## Ixodes ricinus A0A090X7T9 (putative splicing factor arginine/serine-rich 13a danio rerio zgc65772 protein danio rerio)

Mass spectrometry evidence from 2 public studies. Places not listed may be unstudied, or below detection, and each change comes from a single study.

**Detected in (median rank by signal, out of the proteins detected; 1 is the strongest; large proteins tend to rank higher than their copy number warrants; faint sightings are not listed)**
- eggs; rank 140 of 210 (1 study)
- midgut; rank 730 of 1100 (1 study)

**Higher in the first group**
- midgut of adult female Ixodes ricinus ticks | 4 days after detachment vs unfed | 2× (n=3)

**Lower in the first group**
- midgut of adult female Ixodes ricinus ticks | 3 days of feeding vs unfed | quantified only in Unfed (n=3)
- midgut of adult female Ixodes ricinus ticks | 5 days of feeding vs unfed | quantified only in Unfed (n=3)